SCO7453, Secreted protein, Streptomyces coelicolor

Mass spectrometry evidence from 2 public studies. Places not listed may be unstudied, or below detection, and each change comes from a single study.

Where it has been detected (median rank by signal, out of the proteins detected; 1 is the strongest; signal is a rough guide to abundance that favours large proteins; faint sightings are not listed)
• cultured cells: rank 680 of 2000 (2 studies, 63 to 1300)

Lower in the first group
• Streptomyces coelicolor colonies grown on SFM agar; strain 2H1A vs wild type: 14× (n=3)
• Streptomyces coelicolor colonies grown on SFM agar; strain 2H1I vs wild type: 83× (n=3)
• Streptomyces coelicolor colonies grown on SFM agar; strain 9H1A vs wild type: quantified only in Wild type (n=3)
• Streptomyces coelicolor colonies grown on SFM agar; strain 9H1B vs wild type: 54× (n=3)